AGA Aspartylglucosaminidase, Equus caballus

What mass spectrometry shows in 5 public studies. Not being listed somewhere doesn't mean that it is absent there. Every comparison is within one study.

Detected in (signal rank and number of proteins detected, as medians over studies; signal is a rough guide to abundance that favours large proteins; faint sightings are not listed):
seminal plasma: #53 of 550 (1 study)
uterine fluid: #61 of 360 (1 study)
yolk sac fluid: #280 of 660 (1 study)
common digital extensor tendon: #980 of 3800 (1 study)
myofibroblasts: #1300 of 3200 (1 study)
superficial digital flexor tendon: #1500 of 4600 (1 study)
articular cartilage: #1400 of 3000 (1 study)
deep digital flexor tendon: #1600 of 3900 (1 study)

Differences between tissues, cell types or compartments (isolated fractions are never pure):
deep digital flexor tendon vs common digital extensor tendon, in Equus caballus: 1.6-fold lower (n=19)
superficial digital flexor tendon vs common digital extensor tendon, in Equus caballus: 1.6-fold lower (n=19)